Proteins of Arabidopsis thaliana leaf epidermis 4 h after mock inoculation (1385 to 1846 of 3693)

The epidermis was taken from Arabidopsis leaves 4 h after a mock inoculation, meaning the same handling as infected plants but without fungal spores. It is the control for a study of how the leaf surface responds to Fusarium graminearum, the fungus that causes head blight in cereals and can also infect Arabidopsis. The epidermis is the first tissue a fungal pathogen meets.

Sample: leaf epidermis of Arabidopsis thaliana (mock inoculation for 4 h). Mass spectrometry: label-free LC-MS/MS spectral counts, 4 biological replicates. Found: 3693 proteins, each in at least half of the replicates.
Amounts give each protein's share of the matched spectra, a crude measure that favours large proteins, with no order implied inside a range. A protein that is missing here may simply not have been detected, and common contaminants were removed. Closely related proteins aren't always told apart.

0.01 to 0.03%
  4CLL5 – Peroxisomal OPC-8:0-CoA ligase 1
  AAC2 – ADP,ATP carrier protein 2, mitochondrial
  AAE13 – Malonate--CoA ligase
  AAE15 – Long-chain-fatty-acid--[acyl-carrier-protein] ligase AEE15, chloroplastic
  AAE3 – Oxalate--CoA ligase
  AAO – L-ascorbate oxidase
  AATP1 – ADP,ATP carrier protein 1, chloroplastic
  ABC1K1 – Protein ACTIVITY OF BC1 COMPLEX KINASE 1, chloroplastic
  ABCG12 – ABC transporter G family member 12
  ABCG32 – ABC transporter G family member 32
  ABCI7 – Protein ABCI7, chloroplastic
  ACA10 – Calcium-transporting ATPase 10, plasma membrane-type
  ACA11 – Putative calcium-transporting ATPase 11, plasma membrane-type
  ACH2 – Acyl-CoA hydrolase 2
  ADK2 – Adenylate kinase 3
  AGD7 – ADP-ribosylation factor GTPase-activating protein AGD7
  AGO4 – Protein argonaute 4
  AHA11 – ATPase 11, plasma membrane-type
  AHASS1 – Acetolactate synthase small subunit 1, chloroplastic
  AIG2A – Protein AIG2 A
  AIR12 – Auxin-induced in root cultures protein 12
  ALAAT2 – Alanine aminotransferase 2, mitochondrial
  AMY3 – Alpha-amylase 3, chloroplastic
  AP2M – AP-2 complex subunit mu
  AP4M – AP-4 complex subunit mu
  APL3 – Glucose-1-phosphate adenylyltransferase large subunit 3, chloroplastic
  APXT – L-ascorbate peroxidase T, chloroplastic
  ARD4 – Acireductone dioxygenase 4
  ASA2 – Anthranilate synthase alpha subunit 2, chloroplastic
  At1g01080 – RNA-binding (RRM/RBD/RNP motifs) family protein
  At1g02360 – Chitinase family protein
  At1g07040 – 2-oxoadipate dioxygenase/decarboxylase, chloroplastic
  At1g07080 – Thioredoxin superfamily protein
  At1g11360 – Adenine nucleotide alpha hydrolases-like superfamily protein
  At1g11820 – Glucan endo-1,3-beta-glucosidase 1
  At1g12230 – Aldolase superfamily protein
  At1g12460 – Probable LRR receptor-like serine/threonine-protein kinase At1g12460
  At1g16350 – Inosine-5'-monophosphate dehydrogenase 2
  At1g17220 – Translation initiation factor IF-2, chloroplastic
  At1g20970 – FUNCTIONS IN: molecular_function unknown
  At1g22280 – Probable protein phosphatase 2C 9
  At1g22510 – RING/U-box protein with domain of unknown function (DUF 1232)
  At1g42960 – expressed protein localized to the inner membrane of the chloroplast.
  At1g47710 – Serpin-ZX
  At1g54500 – Rubredoxin-like superfamily protein
  At1g56580 – Protein of unknown function, DUF538
  At1g62640 – Beta-ketoacyl-[acyl-carrier-protein] synthase III, chloroplastic
  At1g63010 – SPX domain-containing membrane protein At1g63010
  At1g69340 – appr-1-p processing enzyme family protein
  At1g75220 – Sugar transporter ERD6-like 6
  At1g78150 – unknown protein
  At1g78460 – SOUL heme-binding family protein
  At1g78915 – Tetratricopeptide repeat (TPR)-like superfamily protein
  At1g79010 – NADH dehydrogenase [ubiquinone] iron-sulfur protein 8-A, mitochondrial
  At2g04690 – Pyridoxamine 5'-phosphate oxidase family protein
  At2g07360 – SH3 domain-containing protein
  At2g10940 – Bifunctional inhibitor/lipid-transfer protein/seed storage 2S albumin superfamily protein
  At2g24420 – DNA repair ATPase-related
  At2g25830 – Probable transcriptional regulatory protein At2g25830
  At2g26210 – Ankyrin repeat family protein
  At2g26730 – Probable inactive receptor kinase At2g26730
  At2g28720 – Histone H2B.3
  At2g32450 – Uncharacterized TPR repeat-containing protein At2g32450
  At2g33220 – NADH dehydrogenase [ubiquinone] 1 alpha subcomplex subunit 13-B
  At2g33255 – Haloacid dehalogenase-like hydrolase domain-containing protein At2g33255
  At2g33845 – Nucleic acid-binding, OB-fold-like protein
  At2g34310 – unknown protein
  At2g34460 – Uncharacterized protein At2g34460, chloroplastic
  At2g35010 – Thioredoxin O1, mitochondrial
  At2g35040 – AICARFT/IMPCHase bienzyme family protein
  At2g36580 – Pyruvate kinase family protein
  At2g44050 – 6,7-dimethyl-8-ribityllumazine synthase, chloroplastic
  At2g44230 – Plant protein of unknown function (DUF946)
  At2g44640 – FUNCTIONS IN: molecular_function unknown
  At2g45300 – 3-phosphoshikimate 1-carboxyvinyltransferase, chloroplastic
  At2g45990 – unknown protein
  At2g47970 – NPL4-like protein 2
  At3g02480 – Late embryogenesis abundant protein (LEA) family protein
  At3g02730 – Thioredoxin F1, chloroplastic
  At3g05600 – alpha/beta-Hydrolases superfamily protein
  At3g05625 – Tetratricopeptide repeat (TPR)-like superfamily protein
  At3g07470 – Protein of unknown function, DUF538
  At3g08740 – elongation factor P (EF-P) family protein
  At3g09580 – FAD/NAD(P)-binding oxidoreductase family protein
  At3g11400 – eukaryotic translation initiation factor 3G1
  At3g13560 – Glucan endo-1,3-beta-glucosidase 4
  At3g14920 – Peptide-N4-(N-acetyl-beta-glucosaminyl)asparagine amidase A protein
  At3g15260 – Probable protein phosphatase 2C 39
  At3g20790 – NAD(P)-binding Rossmann-fold superfamily protein
  At3g26380 – Melibiase family protein
  At3g33530 – Transducin family protein / WD-40 repeat family protein
  At3g44620 – protein tyrosine phosphatases
  At3g47000 – Glycosyl hydrolase family protein
  At3g47110 – Putative receptor-like protein kinase At3g47110
  At3g48460 – GDSL esterase/lipase At3g48460
  At3g51000 – alpha/beta-Hydrolases superfamily protein
  At3g51730 – saposin B domain-containing protein
  At3g54760 – dentin sialophosphoprotein-related
  At3g56060 – Glucose-methanol-choline (GMC) oxidoreductase family protein
  At3g57890 – Tubulin binding cofactor C domain-containing protein
  At3g62530 – ARM repeat superfamily protein
  At3g63260 – Protein kinase superfamily protein
  At3g63540 – Thylakoid lumenal 19 kDa protein, chloroplastic
  At4g02340 – alpha/beta-Hydrolases superfamily protein
  At4g03200 – catalytics
  At4g04320 – malonyl-CoA decarboxylase family protein
  At4g09040 – RNA-binding (RRM/RBD/RNP motifs) family protein
  At4g10300 – RmlC-like cupins superfamily protein
  At4g10480 – Nascent polypeptide-associated complex subunit alpha-like protein 4
  At4g11860 – Protein of unknown function (DUF544)
  At4g12310 – cytochrome P450, family 706, subfamily A, polypeptide 5
  At4g12590 – Protein of unknown function DUF106, transmembrane
  At4g13350 – NSP (nuclear shuttle protein)-interacting GTPase
  At4g17830 – Acetylornithine deacetylase
  At4g24350 – Phosphorylase superfamily protein
  At4g26870 – Aspartate--tRNA ligase 1, cytoplasmic
  At4g29680 – Alkaline-phosphatase-like family protein
  At4g29700 – Alkaline-phosphatase-like family protein
  At4g30010 – unknown protein
  At4g31140 – Glucan endo-1,3-beta-glucosidase 5
  At4g33360 – NAD(P)-binding Rossmann-fold superfamily protein
  At4g34920 – PLC-like phosphodiesterases superfamily protein
  At4g35360 – Pantothenate kinase
  At4g39280 – Phenylalanine--tRNA ligase alpha subunit, cytoplasmic
  At4g39680 – SAP domain-containing protein
  At4g39970 – Haloacid dehalogenase-like hydrolase domain-containing protein At4g39970
  At5g01650 – Tautomerase/MIF superfamily protein
  At5g02050 – Mitochondrial glycoprotein family protein
  At5g04420 – Galactose oxidase/kelch repeat superfamily protein
  At5g04885 – Glycosyl hydrolase family protein
  At5g08650 – Translation factor GUF1 homolog, chloroplastic
  At5g10920 – Argininosuccinate lyase, chloroplastic
  At5g11330 – FAD/NAD(P)-binding oxidoreductase family protein
  At5g11770 – NADH dehydrogenase [ubiquinone] iron-sulfur protein 7, mitochondrial
  At5g11810 – unknown protein
  At5g13850 – Nascent polypeptide-associated complex subunit alpha-like protein 3
  At5g16590 – Probable inactive receptor kinase At5g16590
  At5g17530 – phosphoglucosamine mutase family protein
  At5g19140 – Aluminium induced protein with YGL and LRDR motifs
  At5g19440 – NAD(P)-binding Rossmann-fold superfamily protein
  At5g24260 – prolyl oligopeptidase family protein
  At5g24490 – 30S ribosomal protein, putative
  At5g25070 – unknown protein
  At5g36230 – ARM repeat superfamily protein
  At5g38990 – Probable receptor-like protein kinase At5g38990
  At5g39410 – Probable mitochondrial saccharopine dehydrogenase-like oxidoreductase At5g39410
  At5g39590 – TLD-domain containing nucleolar protein
  At5g42220 – Ubiquitin-like superfamily protein
  At5g42570 – B-cell receptor-associated 31-like
  At5g44320 – Eukaryotic translation initiation factor 3 subunit 7 (eIF-3)
  At5g45170 – Haloacid dehalogenase-like hydrolase (HAD) superfamily protein
  At5g47190 – Large ribosomal subunit protein bL19cy
  At5g48960 – HAD-superfamily hydrolase, subfamily IG, 5'-nucleotidase
  At5g54750 – Transport protein particle (TRAPP) component
  At5g56260 – Putative 4-hydroxy-4-methyl-2-oxoglutarate aldolase 3
  At5g56730 – Zinc protease PQQL-like
  At5g58090 – Glucan endo-1,3-beta-glucosidase 6
  At5g58490 – NAD(P)-binding Rossmann-fold superfamily protein
  At5g61510 – GroES-like zinc-binding alcohol dehydrogenase family protein
  At5g64130 – cAMP-regulated phosphoprotein 19-related protein
  At5g64250 – Aldolase-type TIM barrel family protein
  At5g65840 – Thioredoxin superfamily protein
  ATP4 – ATP synthase protein MI25
  ATS1 – Glycerol-3-phosphate acyltransferase, chloroplastic
  AXR1 – NEDD8-activating enzyme E1 regulatory subunit AXR1
  BCAT4 – Methionine aminotransferase BCAT4
  BCE2 – Lipoamide acyltransferase component of branched-chain alpha-keto acid dehydrogenase complex, mitochondrial
  BETAA-AD – Beta-adaptin-like protein A
  BON2 – Protein BONZAI 2
  CAD4 – Cinnamyl alcohol dehydrogenase 4
  CALS10 – Callose synthase 10
  CARK1 – Receptor-like cytoplasmic kinase 1
  CAS1 – Cycloartenol synthase
  CASP – Protein CASP
  CCaP1 – Cytosolic calcium-binding protein 1
  CCR1 – Cinnamoyl-CoA reductase 1
  CER26 – Protein ECERIFERUM 26
  CJD1 – Protein CHLOROPLAST J-LIKE DOMAIN 1, chloroplastic
  CKX4 – Cytokinin dehydrogenase 4
  CLC2 – Clathrin light chain 2
  CLPD – Chaperone protein ClpD, chloroplastic
  CLPP6 – ATP-dependent Clp protease proteolytic subunit 6, chloroplastic
  CLPR4 – ATP-dependent Clp protease proteolytic subunit-related protein 4, chloroplastic
  CML20 – Probable calcium-binding protein CML20
  CML35 – Probable calcium-binding protein CML35
  COB – Protein COBRA
  COG5 – Conserved oligomeric Golgi complex subunit 5
  COG7 – Conserved oligomeric Golgi complex subunit 7
  COX5B-1 – Cytochrome c oxidase subunit 5b-1, mitochondrial
  CP31B – RNA-binding protein CP31B, chloroplastic
  CPK21 – Calcium-dependent protein kinase 21
  CRK17 – Cysteine-rich receptor-like protein kinase 17
  CRR41 – Protein CHLORORESPIRATORY REDUCTION 41, chloroplastic
  CSN3 – COP9 signalosome complex subunit 3
  CSP1 – Cold shock protein 1
  CSY3 – Citrate synthase 3, peroxisomal
  CTPA2 – Carboxyl-terminal-processing peptidase 2, chloroplastic
  CUL1 – Cullin-1
  CURT1B – Protein CURVATURE THYLAKOID 1B, chloroplastic
  CWINV1 – Beta-fructofuranosidase, insoluble isoenzyme CWINV1
  CYC1-1 – Cytochrome c1 1, heme protein, mitochondrial
  CYP20-1 – Peptidyl-prolyl cis-trans isomerase CYP20-1
  CYP28 – Peptidyl-prolyl cis-trans isomerase CYP28, chloroplastic
  CYP71B5 – Cytochrome P450 71B5
  CYP71B6 – Cytochrome P450 71B6
  CYP97B3 – Cytochrome P450 97B3, chloroplastic
  CYTB5-D – Cytochrome B5 isoform D
  DAPB1 – 4-hydroxy-tetrahydrodipicolinate reductase 1, chloroplastic
  DEK3 – DEK domain-containing chromatin-associated protein 3
  DLD – D-lactate dehydrogenase [cytochrome], mitochondrial
  DPE1 – 4-alpha-glucanotransferase DPE1, chloroplastic/amyloplastic
  DRP1C – Phragmoplastin DRP1C
  DRP1E – Phragmoplastin DRP1E
  DRP2A – Dynamin-2A
  DRT101 – Phosphoacetylglucosamine mutase
  DRT102 – DNA damage-repair/toleration protein DRT102
  DSP4 – Phosphoglucan phosphatase DSP4, chloroplastic
  DVR – Divinyl chlorophyllide a 8-vinyl-reductase, chloroplastic
  ECH2 – Enoyl-CoA hydratase 2, peroxisomal
  ECR – Very-long-chain enoyl-CoA reductase
  EGY2 – Probable zinc metalloprotease EGY2, chloroplastic
  EIF(ISO)4E – Eukaryotic translation initiation factor isoform 4E
  EIF4A3 – Eukaryotic initiation factor 4A-III homolog
  EIF4B1 – Eukaryotic translation initiation factor 4B1
  EMB1027 – Arginine--tRNA ligase, chloroplastic/mitochondrial
  EMB1187 – Probable ethanolamine kinase
  EMB2369 – Leucine--tRNA ligase, chloroplastic/mitochondrial
  EMB2761 – Threonine--tRNA ligase, chloroplastic/mitochondrial 2
  ENODL14 – Early nodulin-like protein 14
  ENODL17 – Early nodulin-like protein 17
  ERDJ2A – DnaJ protein ERDJ2A
  ETFA – Electron transfer flavoprotein subunit alpha, mitochondrial
  EULS3 – Ricin B-like lectin EULS3
  EXO84B – Exocyst complex component EXO84B
  FAAH – Fatty acid amide hydrolase
  FER – Receptor-like protein kinase FERONIA
  FIP1 – GEM-like protein 1
  FKBP13 – Peptidyl-prolyl cis-trans isomerase FKBP13, chloroplastic
  FKBP15-1 – Peptidyl-prolyl cis-trans isomerase FKBP15-1
  FKBP16-4 – Peptidyl-prolyl cis-trans isomerase FKBP16-4, chloroplastic
  FKBP17-2 – Peptidyl-prolyl cis-trans isomerase FKBP17-2, chloroplastic
  FKFBP – 6-phosphofructo-2-kinase/fructose-2,6-bisphosphatase
  FLR1 – Leucine-rich repeat protein FLOR 1
  FMOGS-OX2 – Flavin-containing monooxygenase FMO GS-OX2
  FPS2 – Farnesyl pyrophosphate synthase 2
  FRO1 – NADH dehydrogenase [ubiquinone] iron-sulfur protein 4, mitochondrial
  FTSH8 – ATP-dependent zinc metalloprotease FTSH 8, chloroplastic
  FTSZ2-2 – Cell division protein FtsZ homolog 2-2, chloroplastic
  FUC95A – Alpha-L-fucosidase 2
  FUM2 – Fumarate hydratase 2
  G6PD1 – Glucose-6-phosphate 1-dehydrogenase 1, chloroplastic
  GC6 – Golgin candidate 6
  GLTP1 – Glycolipid transfer protein 1
  GNAT8 – GCN5-related N-acetyltransferase 8
  GPAT8 – Probable glycerol-3-phosphate acyltransferase 8
  GRF5 – 14-3-3-like protein GF14 upsilon
  GRV2 – DnaJ homolog subfamily C GRV2
  GSTL2 – Glutathione S-transferase L2, chloroplastic
  GSTU7 – Glutathione S-transferase U7
  HAT – Zinc finger BED domain-containing protein DAYSLEEPER
  HCF101 – Fe-S cluster assembly factor HCF101, chloroplastic
  HCF173 – Protein HIGH CHLOROPHYLL FLUORESCENCE PHENOTYPE 173, chloroplastic
  HEXO3 – Beta-hexosaminidase 3
  HISN4 – Imidazole glycerol phosphate synthase hisHF, chloroplastic
  HOP1 – Hsp70-Hsp90 organizing protein 1
  HPAT1 – Hydroxyproline O-arabinosyltransferase 1
  HPD – 4-hydroxyphenylpyruvate dioxygenase
  HPR2 – Glyoxylate/hydroxypyruvate reductase A HPR2
  HSK – Homoserine kinase
  HSP70-2 – Heat shock 70 kDa protein 2
  HSP90-4 – Heat shock protein 90-4
  ICDH – Peroxisomal isocitrate dehydrogenase [NADP]
  IMDH3 – 3-isopropylmalate dehydrogenase 3, chloroplastic
  IMPL1 – Phosphatase IMPL1, chloroplastic
  IPP1 – Isopentenyl-diphosphate Delta-isomerase I, chloroplastic
  KCS3 – 3-ketoacyl-CoA synthase 3
  LEA14 – Probable desiccation-related protein LEA14
  LECRK41 – L-type lectin-domain containing receptor kinase IV.1
  LGALDH – L-galactose dehydrogenase
  LRR-RLK – Probable leucine-rich repeat receptor-like serine/threonine-protein kinase At3g14840
  LRX3 – Leucine-rich repeat extensin-like protein 3
  LSM3B – Sm-like protein LSM3B
  LSMT-L – [Fructose-bisphosphate aldolase]-lysine N-methyltransferase, chloroplastic
  LTP4 – Non-specific lipid-transfer protein 4
  MBD11 – Methyl-CpG-binding domain-containing protein 11
  MCCA – Methylcrotonoyl-CoA carboxylase subunit alpha, mitochondrial
  MDAR3 – Monodehydroascorbate reductase 3
  MEBL – Membrane protein of ER body-like protein
  MEE4 – NADH dehydrogenase [ubiquinone] 1 alpha subcomplex subunit 13-A
  Mge2 – GrpE protein homolog 2, mitochondrial
  MSR4 – Peptide methionine sulfoxide reductase A4, chloroplastic
  MVD1 – Diphosphomevalonate decarboxylase MVD1, peroxisomal
  NAD9 – NADH dehydrogenase [ubiquinone] iron-sulfur protein 3
  NAP1;1 – Nucleosome assembly protein 1;1
  NCL – Sodium/calcium exchanger NCL
  NDB2 – External alternative NAD(P)H-ubiquinone oxidoreductase B2, mitochondrial
  ndhK – NAD(P)H-quinone oxidoreductase subunit K, chloroplastic
  NIFS1 – Cysteine desulfurase, mitochondrial
  NMT1 – Glycylpeptide N-tetradecanoyltransferase 1
  NPF2.10 – Protein NRT1/ PTR FAMILY 2.10
  NRP1 – Nodulin-related protein 1
  NRPB2 – DNA-directed RNA polymerase II subunit 2
  NSP5 – Thiohydroximate-O-sulfate sulfur/sulfate-lyase (nitrile-forming) NSP5
  NTF2 – Nuclear transport factor 2
  NTRC – NADPH-dependent thioredoxin reductase 3
  NUDT7 – Nudix hydrolase 7
  OEP37 – Outer envelope pore protein 37, chloroplastic
  OEP61 – Outer envelope protein 61
  ORP3C – Oxysterol-binding protein-related protein 3C
  OTC – Ornithine transcarbamylase, chloroplastic
  OVA7 – Serine--tRNA ligase, chloroplastic/mitochondrial
  P4H2 – Prolyl 4-hydroxylase 2
  P4H4 – Probable prolyl 4-hydroxylase 4
  P5CSB – Delta-1-pyrroline-5-carboxylate synthase B
  PA200 – Proteasome activator subunit 4
  PAE3 – Pectin acetylesterase 3
  PAL2 – Phenylalanine ammonia-lyase 2
  PAP8 – Probable plastid-lipid-associated protein 8, chloroplastic
  PAP9 – Probable plastid-lipid-associated protein 9, chloroplastic
  PAPP5 – Serine/threonine-protein phosphatase 5
  PAS2 – Very-long-chain (3R)-3-hydroxyacyl-CoA dehydratase PASTICCINO 2
  PCNA2 – Proliferating cell nuclear antigen 2
  PDAT1 – Phospholipid:diacylglycerol acyltransferase 1
  PER31 – Peroxidase 31
  PER32 – Peroxidase 32
  PETE – Plastocyanin minor isoform, chloroplastic
  PFD2 – Prefoldin subunit 2
  PFD6 – Prefoldin subunit 6
  PGD3 – 6-phosphogluconate dehydrogenase, decarboxylating 3, chloroplastic
  PGIP2 – Polygalacturonase inhibitor 2
  PGL3 – 6-phosphogluconolactonase 3, chloroplastic
  PGLP2 – Phosphoglycolate phosphatase 2
  PHB6 – Prohibitin-6, mitochondrial
  PHOS32 – Universal stress protein PHOS32
  PIFI – Protein POST-ILLUMINATION CHLOROPHYLL FLUORESCENCE INCREASE, chloroplastic
  PIP – Proline iminopeptidase
  PLSP1 – Chloroplast processing peptidase
  PME25 – Probable pectinesterase/pectinesterase inhibitor 25
  PNSB1 – Photosynthetic NDH subunit of subcomplex B 1, chloroplastic
  PNSL1 – Photosynthetic NDH subunit of lumenal location 1, chloroplastic
  PP2AA3 – Serine/threonine-protein phosphatase 2A 65 kDa regulatory subunit A gamma isoform
  PP2AB2 – Serine/threonine protein phosphatase 2A 55 kDa regulatory subunit B beta isoform
  PPA2 – Soluble inorganic pyrophosphatase 2
  PPD4 – PsbP domain-containing protein 4, chloroplastic
  PPL1 – PsbP-like protein 1, chloroplastic
  PRF3 – Profilin-3
  PRP19B – Pre-mRNA-processing factor 19 homolog 2
  PTEN2A – Phosphatidylinositol 3,4,5-trisphosphate 3-phosphatase and protein-tyrosine-phosphatase PTEN2A
  PTP1 – Protein-tyrosine-phosphatase PTP1
  PU1 – Pullulanase 1, chloroplastic
  PUB1 – Probable ubiquitin conjugation factor E4
  PUR2 – Phosphoribosylamine--glycine ligase, chloroplastic
  PUR5 – Phosphoribosylformylglycinamidine cyclo-ligase, chloroplastic
  PUX11 – Plant UBX domain-containing protein 11
  PUX5 – Plant UBX domain-containing protein 5
  PYR1 – Abscisic acid receptor PYR1
  PYRD – Dihydroorotate dehydrogenase (quinone), mitochondrial
  QPT – Nicotinate-nucleotide pyrophosphorylase [carboxylating], chloroplastic
  RABA1A – Ras-related protein RABA1a
  RABA1B – Ras-related protein RABA1b
  RABA2C – Ras-related protein RABA2c
  RABA4B – Ras-related protein RABA4b
  RABC1 – Ras-related protein RABC1
  RAD23C – Ubiquitin receptor RAD23c
  RAF1.1 – Rubisco accumulation factor 1.1, chloroplastic
  RAF1.2 – Rubisco accumulation factor 1.2, chloroplastic
  RANBP1A – Ran-binding protein 1 homolog a
  RANGAP1 – RAN GTPase-activating protein 1
  RBSK – Ribokinase
  RD19A – Cysteine protease RD19A
  RD19C – Probable cysteine protease RD19C
  RFNR1 – Ferredoxin--NADP reductase, root isozyme 1, chloroplastic
  RGGA – RGG repeats nuclear RNA binding protein A
  RGGB – RGG repeats nuclear RNA binding protein B
  RNP1 – Heterogeneous nuclear ribonucleoprotein 1
  RP1 – Pyruvate, phosphate dikinase regulatory protein 1, chloroplastic
  RPL13AA – Large ribosomal subunit protein uL13z
  RPL13AB – Large ribosomal subunit protein uL13y
  RPL14A – Large ribosomal subunit protein eL14z
  RPL17A – Large ribosomal subunit protein uL22z
  RPL21 – Large ribosomal subunit protein bL21c
  RPL23AA – Large ribosomal subunit protein uL23z
  RPL30C – Large ribosomal subunit protein eL30x
  RPL32A – Large ribosomal subunit protein eL32z
  RPL4 – Large ribosomal subunit protein uL4c
  RPL8A – Large ribosomal subunit protein uL2z
  RPN9A – 26S proteasome non-ATPase regulatory subunit 13 homolog A
  RPP1C – Large ribosomal subunit protein P1y
  RPP8L4 – Probable disease resistance RPP8-like protein 4
  RPS10B – Small ribosomal subunit protein eS10y
  RPS11A – Small ribosomal subunit protein uS17z
  RPS17A – Small ribosomal subunit protein eS17z
  RPS19A – Small ribosomal subunit protein eS19z
  rps2 – Small ribosomal subunit protein uS2c
  rps5 – Small ribosomal subunit protein uS5c
  RPS6A – Small ribosomal subunit protein eS6z
  RPS7A – Small ribosomal subunit protein eS7z
  rps8 – Small ribosomal subunit protein uS8c
  RPT2 – Root phototropism protein 2
  SAM2 – S-adenosylmethionine synthase 2
  SBE2.1 – 1,4-alpha-glucan-branching enzyme 2-1, chloroplastic/amyloplastic
  SBE2.2 – 1,4-alpha-glucan-branching enzyme 2-2, chloroplastic/amyloplastic
  SBT1.8 – Subtilisin-like protease SBT1.8
  SCAMP3 – Secretory carrier-associated membrane protein 3
  SCPL42 – Serine carboxypeptidase-like 42
  SCPL49 – Serine carboxypeptidase-like 49
  SDH5 – Succinate dehydrogenase subunit 5, mitochondrial
  SDR – Tropinone reductase homolog At2g29360
  SEC13A – Protein transport protein SEC13 homolog A
  SEC15B – Exocyst complex component SEC15B
  SEC24B – Protein transport protein SEC24 B
  SEC5A – Exocyst complex component SEC5A
  SHM2 – Serine hydroxymethyltransferase 2, mitochondrial
  SLY1 – SEC1 family transport protein SLY1
  SMT1 – Cycloartenol-C-24-methyltransferase
  SOT11 – Cytosolic sulfotransferase 11
  SOT12 – Cytosolic sulfotransferase 12
  SPPA – Serine protease SPPA, chloroplastic
  SSL3 – Protein STRICTOSIDINE SYNTHASE-LIKE 3
  SSL5 – Protein STRICTOSIDINE SYNTHASE-LIKE 5
  SSU1 – 3-isopropylmalate dehydratase small subunit 1
  STL2P – SEC12-like protein 2
  STT3A – Dolichyl-diphosphooligosaccharide--protein glycosyltransferase subunit STT3A
  SUFE1 – SufE-like protein 1, chloroplastic/mitochondrial
  SUMO1 – Small ubiquitin-related modifier 1
  SWEETIE – Protein SWEETIE
  SYNC3 – Asparagine--tRNA ligase, cytoplasmic 3
  SYP132 – Syntaxin-132
  TFCA – Tubulin-folding cofactor A
  TGD2 – Protein TRIGALACTOSYLDIACYLGLYCEROL 2, chloroplastic
  TIF3I1 – Eukaryotic translation initiation factor 3 subunit I
  TIM10 – Mitochondrial import inner membrane translocase subunit TIM10
  TMN11 – Transmembrane 9 superfamily member 11
  TMN8 – Transmembrane 9 superfamily member 8
  TMN9 – Transmembrane 9 superfamily member 9
  TOL3 – TOM1-like protein 3
  TOPP2 – Serine/threonine-protein phosphatase PP1 isozyme 2
  TPC1 – Two pore calcium channel protein 1
  TRS120 – Trafficking protein particle complex II-specific subunit 120 homolog
  TUBA1 – Tubulin alpha-1 chain
  TUBB6 – Tubulin beta-6 chain
  TUBB9 – Tubulin beta-9 chain
  UAH – Ureidoglycolate hydrolase
  UBP14 – Ubiquitin carboxyl-terminal hydrolase 14
  UCR1-2 – Cytochrome b-c1 complex subunit Rieske-2, mitochondrial
  UEV1D – Ubiquitin-conjugating enzyme E2 variant 1D
  UGD4 – UDP-glucose 6-dehydrogenase 4
  UGT74B1 – UDP-glycosyltransferase 74B1
  UGT75D1 – UDP-glycosyltransferase 75D1
  UPL1 – E3 ubiquitin-protein ligase UPL1
  UROS – Uroporphyrinogen-III synthase, chloroplastic
  VAMP711 – Vesicle-associated membrane protein 711
  VPS11 – Vacuolar protein-sorting-associated protein 11 homolog
  VPS26A – Vacuolar protein sorting-associated protein 26A
  VPS35A – Vacuolar protein sorting-associated protein 35A
  VPS35C – Vacuolar protein sorting-associated protein 35C
  VPS53 – Vacuolar protein sorting-associated protein 53 A
  VSR4 – Vacuolar-sorting receptor 4
  WPP2 – WPP domain-containing protein 2
  XDH1 – Xanthine dehydrogenase 1
  YKT61 – VAMP-like protein YKT61
  YMF19 – ATP synthase protein YMF19